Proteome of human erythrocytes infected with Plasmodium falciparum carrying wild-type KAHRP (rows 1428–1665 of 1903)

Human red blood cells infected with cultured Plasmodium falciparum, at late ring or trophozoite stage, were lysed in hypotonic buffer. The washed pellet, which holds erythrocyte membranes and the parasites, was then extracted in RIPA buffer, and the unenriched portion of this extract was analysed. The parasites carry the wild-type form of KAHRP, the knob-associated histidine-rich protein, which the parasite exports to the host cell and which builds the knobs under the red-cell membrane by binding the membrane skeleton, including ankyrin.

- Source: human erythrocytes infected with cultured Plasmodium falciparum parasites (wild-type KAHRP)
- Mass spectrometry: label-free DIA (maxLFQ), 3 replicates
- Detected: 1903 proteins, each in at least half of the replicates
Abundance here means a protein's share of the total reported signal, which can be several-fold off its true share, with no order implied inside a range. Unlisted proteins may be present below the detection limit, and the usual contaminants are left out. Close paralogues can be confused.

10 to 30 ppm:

| Gene name | Accession | Description | Matched species |
| --- | --- | --- | --- |
| FAH | P16930 | Fumarylacetoacetase | Homo sapiens |
| PFLG_02907 | A0A0L0CZA9 | Glideosome associated protein with multiple membrane spans 1 | Plasmodium falciparum |
| TBC1D24 | Q9ULP9 | TBC1 domain family member 24 | Homo sapiens |

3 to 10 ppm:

| Symbol | Protein id | Protein | Matched species |
| --- | --- | --- | --- |
| A2M | P01023 | Alpha-2-macroglobulin | Homo sapiens |
| ABCA7 | Q8IZY2 | Phospholipid-transporting ATPase ABCA7 | Homo sapiens |
| ABCC5 | O15440 | ATP-binding cassette sub-family C member 5 | Homo sapiens |
| ABHD16A | O95870 | Phosphatidylserine lipase ABHD16A | Homo sapiens |
| ACTR1A | P61163 | Alpha-centractin | Homo sapiens |
| ADH5 | P11766 | Alcohol dehydrogenase class-3 | Homo sapiens |
| AHSP | Q9NZD4 | Alpha-hemoglobin-stabilizing protein | Homo sapiens |
| ANXA1 | P04083 | Annexin A1 | Homo sapiens |
| ANXA2 | P07355 | Annexin A2 | Homo sapiens |
| ANXA5 | P08758 | Annexin A5 | Homo sapiens |
| AP2A2 | O94973 | AP-2 complex subunit alpha-2 | Homo sapiens |
| AP3B2 | Q13367 | AP-3 complex subunit beta-2 | Homo sapiens |
| APH1A | Q96BI3 | Gamma-secretase subunit APH-1A | Homo sapiens |
| ARPC5 | O15511 | Actin-related protein 2/3 complex subunit 5 | Homo sapiens |
| ASAP1 | Q9ULH1 | Arf-GAP with SH3 domain, ANK repeat and PH domain-containing protein 1 | Homo sapiens |
| ATP2A2 | P16615 | Sarcoplasmic/endoplasmic reticulum calcium ATPase 2 | Homo sapiens |
| ATP6V1B2 | P21281 | V-type proton ATPase subunit B, brain isoform | Homo sapiens |
| ATP6V1E1 | P36543 | V-type proton ATPase subunit E 1 | Homo sapiens |
| C5 | P01031 | Complement C5 | Homo sapiens |
| CALM1/CALM2/CALM3 | P0DP23 | Calmodulin-1 | Homo sapiens |
| CALU | O43852 | Calumenin | Homo sapiens |
| CAP1 | Q01518 | Adenylyl cyclase-associated protein 1 | Homo sapiens |
| CAPZA2 | P47755 | F-actin-capping protein subunit alpha-2 | Homo sapiens |
| CD82 | P27701 | CD82 antigen | Homo sapiens |
| CDK2 | P24941 | Cyclin-dependent kinase 2 | Homo sapiens |
| CHIC2 | Q9UKJ5 | Cysteine-rich hydrophobic domain-containing protein 2 | Homo sapiens |
| COPB1 | P53618 | Coatomer subunit beta | Homo sapiens |
| COPZ1 | P61923 | Coatomer subunit zeta-1 | Homo sapiens |
| CPNE1 | Q99829 | Copine-1 | Homo sapiens |
| CSNK2A1 | P68400 | Casein kinase II subunit alpha | Homo sapiens |
| DCUN1D1 | Q96GG9 | DCN1-like protein 1 | Homo sapiens |
| DDOST | P39656 | Dolichyl-diphosphooligosaccharide--protein glycosyltransferase 48 kDa subunit | Homo sapiens |
| DDX17 | Q92841 | Probable ATP-dependent RNA helicase DDX17 | Homo sapiens |
| DDX39A/DDX39B | O00148 | ATP-dependent RNA helicase DDX39A | Homo sapiens |
| DERA | Q9Y315 | Deoxyribose-phosphate aldolase | Homo sapiens |
| DNAH8 | Q96JB1 | Dynein axonemal heavy chain 8 | Homo sapiens |
| DNAJB11 | Q9UBS4 | DnaJ homolog subfamily B member 11 | Homo sapiens |
| DNPEP | Q9ULA0 | Aspartyl aminopeptidase | Homo sapiens |
| FAS | P25445 | Tumor necrosis factor receptor superfamily member 6 | Homo sapiens |
| FASN | P49327 | Fatty acid synthase | Homo sapiens |
| FIS1 | Q9Y3D6 | Mitochondrial fission 1 protein | Homo sapiens |
| FN1 | P02751 | Fibronectin | Homo sapiens |
| GNG5 | P63218 | Guanine nucleotide-binding protein G(I)/G(S)/G(O) subunit gamma-5 | Homo sapiens |
| GUCD1 | Q96NT3 | Protein GUCD1 | Homo sapiens |
| HABP2 | Q14520 | Factor VII-activating protease | Homo sapiens |
| HACD3 | Q9P035 | Very-long-chain (3R)-3-hydroxyacyl-CoA dehydratase 3 | Homo sapiens |
| HDGF | P51858 | Hepatoma-derived growth factor | Homo sapiens |
| IGHV3-7 | P01780 | Immunoglobulin heavy variable 3-7 | Homo sapiens |
| KPNA4 | O00629 | Importin subunit alpha-3 | Homo sapiens |
| LAMTOR3 | Q9UHA4 | Ragulator complex protein LAMTOR3 | Homo sapiens |
| LCP1 | P13796 | Plastin-2 | Homo sapiens |
| LMAN2L | Q9H0V9 | VIP36-like protein | Homo sapiens |
| MAP2K1 | Q02750 | Dual specificity mitogen-activated protein kinase kinase 1 | Homo sapiens |
| MAP2K2 | P36507 | Dual specificity mitogen-activated protein kinase kinase 2 | Homo sapiens |
| METAP2 | P50579 | Methionine aminopeptidase 2 | Homo sapiens |
| MTAP | Q13126 | S-methyl-5'-thioadenosine phosphorylase | Homo sapiens |
| NBAS | A2RRP1 | NBAS subunit of NRZ tethering complex | Homo sapiens |
| NECTIN1 | Q15223 | Nectin-1 | Homo sapiens |
| NEDD4L | Q96PU5 | E3 ubiquitin-protein ligase NEDD4-like | Homo sapiens |
| NEDD8 | Q15843 | Ubiquitin-like protein NEDD8 | Homo sapiens |
| NPTN | Q9Y639 | Neuroplastin | Homo sapiens |
| NSFL1C | Q9UNZ2 | NSFL1 cofactor p47 | Homo sapiens |
| OSBP2 | Q969R2 | Oxysterol-binding protein 2 | Homo sapiens |
| PABPC1 | P11940 | Polyadenylate-binding protein 1 | Homo sapiens |
| PAFAH1B1 | P43034 | Platelet-activating factor acetylhydrolase IB subunit beta | Homo sapiens |
| PF4 | P02776 | Platelet factor 4 | Homo sapiens |
| PFLG_00124 | A0A0L0CSF7 | Merozoite surface protein-6 | Plasmodium falciparum |
| PFLG_00138 | A0A0L0CRZ3 | Uncharacterized protein | Plasmodium falciparum |
| PFLG_00158 | A0A0L0CS80 | Uncharacterized protein | Plasmodium falciparum |
| PFLG_00208 | A0A0L0CV39 | CG1 protein | Plasmodium falciparum |
| PFLG_00253 | A0A0L0CSP5 | DNA repair protein RAD50 | Plasmodium falciparum |
| PFLG_00262 | A0A0L0CS29 | HECT-type E3 ubiquitin transferase | Plasmodium falciparum |
| PFLG_00264 | A0A0L0CST5 | VWFA domain-containing protein | Plasmodium falciparum |
| PFLG_00268 | A0A0L0CSB1 | Uncharacterized protein | Plasmodium falciparum |
| PFLG_00270 | A0A0L0CSU5 | tRNA (Cytosine-5-)-methyltransferase | Plasmodium falciparum |
| PFLG_00315 | A0A0L0CST6 | Circumsporozoite protein | Plasmodium falciparum |
| PFLG_00316 | A0A0L0CSJ3 | HSA domain-containing protein | Plasmodium falciparum |
| PFLG_00333 | A0A0L0CSS2 | ER membrane protein complex subunit 10 | Plasmodium falciparum |
| PFLG_00340 | A0A0L0CTB0 | Uncharacterized protein | Plasmodium falciparum |
| PFLG_00370 | A0A0L0CS95 | Amine oxidase | Plasmodium falciparum |
| PFLG_00436 | A0A0L0CVX0 | Uncharacterized protein | Plasmodium falciparum |
| PFLG_00445 | A0A0L0CSQ2 | Uncharacterized protein | Plasmodium falciparum |
| PFLG_00446 | A0A0L0CTC1 | U3 small nucleolar RNA-associated protein 20 domain-containing protein | Plasmodium falciparum |
| PFLG_00458 | A0A0L0CSY5 | Uncharacterized protein | Plasmodium falciparum |
| PFLG_00493 | A0A0L0CUV0 | HIT-type domain-containing protein | Plasmodium falciparum |
| PFLG_00496 | A0A0L0CT60 | Pseudouridylate synthase 1 | Plasmodium falciparum |
| PFLG_00503 | A0A0L0CXB5 | Mitochondrial import inner membrane translocase subunit TIM50 | Plasmodium falciparum |
| PFLG_00531 | A0A0L0CUB9 | J domain-containing protein | Plasmodium falciparum |
| PFLG_00537 | A0A0L0CUJ9 | Exosome complex exonuclease rrp4 | Plasmodium falciparum |
| PFLG_00544 | A0A0L0CTD0 | Brix domain-containing protein | Plasmodium falciparum |
| PFLG_00568 | A0A0L0CTL4 | Uncharacterized protein | Plasmodium falciparum |
| PFLG_00616 | A0A0L0CTF4 | Uncharacterized protein | Plasmodium falciparum |
| PFLG_00642 | A0A0L0CT86 | TOG domain-containing protein | Plasmodium falciparum |
| PFLG_00662 | A0A0L0CTJ5 | POTRA domain-containing protein | Plasmodium falciparum |
| PFLG_00670 | A0A0L0CUC2 | Rhoptry protein | Plasmodium falciparum |
| PFLG_00671 | A0A0L0CU93 | Rhoptry protein | Plasmodium falciparum |
| PFLG_00729 | A0A0L0CUX0 | Allantoicase domain-containing protein | Plasmodium falciparum |
| PFLG_00838 | A0A0L0CTJ8 | Uncharacterized protein | Plasmodium falciparum |
| PFLG_00845 | A0A0L0CW61 | TATA element modulatory factor | Plasmodium falciparum |
| PFLG_00862 | A0A0L0CW67 | Uncharacterized protein | Plasmodium falciparum |
| PFLG_00866 | A0A0L0CXM9 | Uncharacterized protein | Plasmodium falciparum |
| PFLG_00867 | A0A0L0CUJ3 | Uncharacterized protein | Plasmodium falciparum |
| PFLG_00881 | A0A0L0CU59 | Uncharacterized protein | Plasmodium falciparum |
| PFLG_00929 | A0A0L0CTX6 | Uncharacterized protein | Plasmodium falciparum |
| PFLG_00937 | A0A0L0CUJ6 | dolichyl-diphosphooligosaccharide--protein glycotransferase | Plasmodium falciparum |
| PFLG_00945 | A0A0L0CTX4 | Oxysterol-binding protein/PH domain-containing protein | Plasmodium falciparum |
| PFLG_00962 | A0A0L0CY02 | U3 small nucleolar RNA-associated protein 6 N-terminal domain-containing protein | Plasmodium falciparum |
| PFLG_00979 | A0A0L0CUK5 | Sec1 family protein | Plasmodium falciparum |
| PFLG_01019 | A0A0L0CWD7 | Phosphoenolpyruvate carboxylase | Plasmodium falciparum |
| PFLG_01096 | A0A0L0CX91 | Integral membrane protein | Plasmodium falciparum |
| PFLG_01133 | A0A0L0CVH7 | Pfmc-2TM Maurer's cleft two transmembrane protein | Plasmodium falciparum |
| PFLG_01148 | A0A0L0CUR2 | Uncharacterized protein | Plasmodium falciparum |
| PFLG_01214 | A0A0L0CUI0 | Uncharacterized protein | Plasmodium falciparum |
| PFLG_01271 | A0A0L0CV42 | DNA topoisomerase 2 | Plasmodium falciparum |
| PFLG_01272 | A0A0L0CY49 | PUM-HD domain-containing protein | Plasmodium falciparum |
| PFLG_01288 | A0A0L0CUN0 | Ribosome recycling factor | Plasmodium falciparum |
| PFLG_01317 | A0A0L0CWA5 | G-patch domain-containing protein | Plasmodium falciparum |
| PFLG_01349 | A0A0L0CXZ7 | Ubiquitin-protein ligase | Plasmodium falciparum |
| PFLG_01372 | A0A0L0CXH2 | Structural maintenance of chromosomes protein | Plasmodium falciparum |
| PFLG_01376 | A0A0L0CWU6 | Proteasome assembly chaperone 3 | Plasmodium falciparum |
| PFLG_01405 | A0A0L0CX84 | Neutral-sphingomyelinase activation factor protein | Plasmodium falciparum |
| PFLG_01457 | A0A0L0CV20 | Uncharacterized protein | Plasmodium falciparum |
| PFLG_01468 | A0A0L0CW26 | Erythrocyte membrane protein pfemp3 | Plasmodium falciparum |
| PFLG_01507 | A0A0L0CV71 | CW-type domain-containing protein | Plasmodium falciparum |
| PFLG_01517 | A0A0L0CW41 | ATP-dependent RNA Helicase | Plasmodium falciparum |
| PFLG_01523 | A0A0L0CWR7 | DNA ligase 1 | Plasmodium falciparum |
| PFLG_01543 | A0A0L0CVI4 | Uncharacterized protein | Plasmodium falciparum |
| PFLG_01560 | A0A0L0CZL3 | Uncharacterized protein | Plasmodium falciparum |
| PFLG_01598 | A0A0L0D182 | Uncharacterized protein | Plasmodium falciparum |
| PFLG_01634 | A0A0L0CX52 | KHDC4/BBP-like KH-domain type I domain-containing protein | Plasmodium falciparum |
| PFLG_01655 | A0A0L0CXW6 | Sec16 Sec23-binding domain-containing protein | Plasmodium falciparum |
| PFLG_01660 | A0A0L0CVR4 | Uncharacterized protein | Plasmodium falciparum |
| PFLG_01663 | A0A0L0CVC3 | SDA1 N-terminal domain-containing protein | Plasmodium falciparum |
| PFLG_01677 | A0A0L0CXV6 | Uncharacterized protein | Plasmodium falciparum |
| PFLG_01695 | A0A0L0CVC8 | SUI1 domain-containing protein | Plasmodium falciparum |
| PFLG_01705 | A0A0L0CVS4 | TRF4/5 nucletotidyl transferase | Plasmodium falciparum |
| PFLG_01719 | A0A0L0CVN8 | Asparagine-rich protein | Plasmodium falciparum |
| PFLG_01726 | A0A0L0CXW2 | Phosphatidylinositol 4-kinase | Plasmodium falciparum |
| PFLG_01765 | A0A0L0CW55 | Pb-reticulocyte binding protein | Plasmodium falciparum |
| PFLG_01779 | A0A0L0CVY0 | Copper chaperone | Plasmodium falciparum |
| PFLG_01813 | A0A0L0D276 | Uncharacterized protein | Plasmodium falciparum |
| PFLG_01823 | A0A0L0CW11 | Histone-lysine N-methyltransferase, H3 lysine-4 specific | Plasmodium falciparum |
| PFLG_01878 | A0A0L0CZU7 | Myosin essential light chain ELC | Plasmodium falciparum |
| PFLG_01927 | A0A0L0CWA7 | Erythrocyte membrane protein pfemp3 | Plasmodium falciparum |
| PFLG_01946 | A0A0L0CYP3 | Ubiquitin carboxyl-terminal hydrolase a | Plasmodium falciparum |
| PFLG_01950 | A0A0L0CXU2 | Cytoadherence linked asexual protein 2 | Plasmodium falciparum |
| PFLG_01956 | A0A0L0D0L8 | Splicing factor | Plasmodium falciparum |
| PFLG_01961 | A0A0L0CWN7 | Uncharacterized protein | Plasmodium falciparum |
| PFLG_01974 | A0A0L0CY08 | Kri1-like C-terminal domain-containing protein | Plasmodium falciparum |
| PFLG_01975 | A0A0L0CW90 | UBA/THIF-type NAD/FAD binding protein | Plasmodium falciparum |
| PFLG_02005 | A0A0L0CZT2 | Cytochrome c oxidase subunit | Plasmodium falciparum |
| PFLG_02009 | A0A0L0CWH6 | Pep3/Vps18 beta-propeller domain-containing protein | Plasmodium falciparum |
| PFLG_02047 | A0A0L0CWT2 | histone deacetylase | Plasmodium falciparum |
| PFLG_02058 | A0A0L0CWQ9 | Mediator complex subunit 18 | Plasmodium falciparum |
| PFLG_02142 | A0A0L0CZY6 | Uncharacterized protein | Plasmodium falciparum |
| PFLG_02173 | A0A0L0CXG2 | Thioredoxin 3 | Plasmodium falciparum |
| PFLG_02192 | A0A0L0CYJ2 | Protein BCP1 | Plasmodium falciparum |
| PFLG_02227 | A0A0L0CXG8 | Calponin-homology (CH) domain-containing protein | Plasmodium falciparum |
| PFLG_02238 | A0A0L0CZ50 | Uncharacterized protein | Plasmodium falciparum |
| PFLG_02311 | A0A0L0CXI2 | Atypical/ABC1/ABC1-A protein kinase | Plasmodium falciparum |
| PFLG_02313 | A0A0L0CYI5 | Uncharacterized protein | Plasmodium falciparum |
| PFLG_02327 | A0A0L0CXI9 | Asparagine-rich protein | Plasmodium falciparum |
| PFLG_02382 | A0A0L0CXT2 | Microtubule-associated protein | Plasmodium falciparum |
| PFLG_02446 | A0A0L0D187 | tRNA modifying enzyme | Plasmodium falciparum |
| PFLG_02459 | A0A0L0D0Y7 | Cardiolipin synthetase | Plasmodium falciparum |
| PFLG_02465 | A0A0L0D0N6 | Ubiquitin-activating enzyme | Plasmodium falciparum |
| PFLG_02484 | A0A0L0CZ38 | 26 proteasome complex subunit DSS1 | Plasmodium falciparum |
| PFLG_02491 | A0A0L0CYE4 | Uncharacterized protein | Plasmodium falciparum |
| PFLG_02511 | A0A0L0CYK2 | GTP-binding protein | Plasmodium falciparum |
| PFLG_02531 | A0A0L0D1J8 | Uncharacterized protein | Plasmodium falciparum |
| PFLG_02546 | A0A0L0CYD0 | Uncharacterized protein | Plasmodium falciparum |
| PFLG_02576 | A0A0L0CYR0 | Uncharacterized protein | Plasmodium falciparum |
| PFLG_02589 | A0A0L0CZB4 | Uncharacterized protein | Plasmodium falciparum |
| PFLG_02598 | A0A0L0CZC0 | Apurinic/apyrimidinic endonuclease Apn1 | Plasmodium falciparum |
| PFLG_02616 | A0A0L0D157 | Uncharacterized protein | Plasmodium falciparum |
| PFLG_02618 | A0A0L0CYY8 | Uncharacterized protein | Plasmodium falciparum |
| PFLG_02626 | A0A0L0CZH9 | Uracil-DNA glycosylase | Plasmodium falciparum |
| PFLG_02655 | A0A0L0CZ80 | Helicase C-terminal domain-containing protein | Plasmodium falciparum |
| PFLG_02665 | A0A0L0CYG7 | Uncharacterized protein | Plasmodium falciparum |
| PFLG_02683 | A0A0L0D0R0 | Dihydrofolate synthase/folylpolyglutamate synthase | Plasmodium falciparum |
| PFLG_02708 | A0A0L0CYT2 | Protein phosphatase 2C | Plasmodium falciparum |
| PFLG_02738 | A0A0L0CYR2 | Uncharacterized protein | Plasmodium falciparum |
| PFLG_02751 | A0A0L0CZF7 | Uncharacterized protein | Plasmodium falciparum |
| PFLG_02789 | A0A0L0CZL1 | Leucine carboxyl methyltransferase | Plasmodium falciparum |
| PFLG_02803 | A0A0L0D1P6 | Acetyl CoA synthetase | Plasmodium falciparum |
| PFLG_02823 | A0A0L0CZN2 | Ubiquitin specific protease 2 | Plasmodium falciparum |
| PFLG_02928 | A0A0L0D092 | General transcription factor IIH subunit 4 | Plasmodium falciparum |
| PFLG_02935 | A0A0L0D021 | Ubiquitin domain-containing protein | Plasmodium falciparum |
| PFLG_02939 | A0A0L0D2X2 | Uncharacterized protein | Plasmodium falciparum |
| PFLG_02940 | A0A0L0D017 | Uncharacterized protein | Plasmodium falciparum |
| PFLG_02945 | A0A0L0D0G9 | Uncharacterized protein | Plasmodium falciparum |
| PFLG_02952 | A0A0L0D0P5 | Serine/threonine kinase-1 | Plasmodium falciparum |
| PFLG_03023 | A0A0L0CZW6 | Beta-catenin-like protein 1 N-terminal domain-containing protein | Plasmodium falciparum |
| PFLG_03026 | A0A0L0CZA4 | Uncharacterized protein | Plasmodium falciparum |
| PFLG_03041 | A0A0L0D0A7 | Btz domain-containing protein | Plasmodium falciparum |
| PFLG_03042 | A0A0L0D080 | Uncharacterized protein | Plasmodium falciparum |
| PFLG_03043 | A0A0L0D0I9 | Uncharacterized protein | Plasmodium falciparum |
| PFLG_03126 | A0A0L0D345 | Uncharacterized protein | Plasmodium falciparum |
| PGM2 | Q96G03 | Phosphopentomutase | Homo sapiens |
| POLR2E | P19388 | DNA-directed RNA polymerases I, II, and III subunit RPABC1 | Homo sapiens |
| PPP2R1B | P30154 | Serine/threonine-protein phosphatase 2A 65 kDa regulatory subunit A beta isoform | Homo sapiens |
| PRRC1 | Q96M27 | Protein PRRC1 | Homo sapiens |
| RANGAP1 | P46060 | Ran GTPase-activating protein 1 | Homo sapiens |
| RBMX/RBMXL1 | P38159 | RNA-binding motif protein, X chromosome | Homo sapiens |
| RDH11 | Q8TC12 | Retinol dehydrogenase 11 | Homo sapiens |
| RILP | Q96NA2 | Rab-interacting lysosomal protein | Homo sapiens |
| RPL23 | P62829 | Large ribosomal subunit protein uL14 | Homo sapiens |
| RPL6 | Q02878 | Large ribosomal subunit protein eL6 | Homo sapiens |
| RPS4X | P62701 | Small ribosomal subunit protein eS4, X isoform | Homo sapiens |
| RSU1 | Q15404 | Ras suppressor protein 1 | Homo sapiens |
| SAR1A/SAR1B | Q9NR31 | Small COPII coat GTPase SAR1A | Homo sapiens |
| SEC11A | P67812 | Signal peptidase complex catalytic subunit SEC11A | Homo sapiens |
| SEC61B | P60468 | Protein transport protein Sec61 subunit beta | Homo sapiens |
| SERPINH1 | P50454 | Serpin H1 | Homo sapiens |
| SHMT1 | P34896 | Serine hydroxymethyltransferase, cytosolic | Homo sapiens |
| SLC19A1 | P41440 | Reduced folate transporter | Homo sapiens |
| SNX2 | O60749 | Sorting nexin-2 | Homo sapiens |
| STX2 | P32856 | Syntaxin-2 | Homo sapiens |
| SYNGR1 | O43759 | Synaptogyrin-1 | Homo sapiens |
| TARDBP | Q13148 | TAR DNA-binding protein 43 | Homo sapiens |
| THG1L | Q9NWX6 | Probable tRNA(His) guanylyltransferase | Homo sapiens |
| THOP1 | P52888 | Thimet oligopeptidase | Homo sapiens |
| TKFC | Q3LXA3 | Triokinase/FMN cyclase | Homo sapiens |
| TMC6 | Q7Z403 | Transmembrane channel-like protein 6 | Homo sapiens |
| TMCO1 | Q9UM00 | Calcium load-activated calcium channel | Homo sapiens |
| TMED5 | Q9Y3A6 | Transmembrane emp24 domain-containing protein 5 | Homo sapiens |
| TMEM109 | Q9BVC6 | Voltage-gated monoatomic cation channel TMEM109 | Homo sapiens |
| TOR1A | O14656 | Torsin-1A | Homo sapiens |
| TSG101 | Q99816 | Tumor susceptibility gene 101 protein | Homo sapiens |
| TSN | Q15631 | Translin | Homo sapiens |
| TXNDC17 | Q9BRA2 | Thioredoxin domain-containing protein 17 | Homo sapiens |
| UBE2V2 | Q15819 | Ubiquitin-conjugating enzyme E2 variant 2 | Homo sapiens |
| VASP | P50552 | Vasodilator-stimulated phosphoprotein | Homo sapiens |
| WARS1 | P23381 | Tryptophan--tRNA ligase, cytoplasmic | Homo sapiens |
| ZNF207 | O43670 | BUB3-interacting and GLEBS motif-containing protein ZNF207 | Homo sapiens |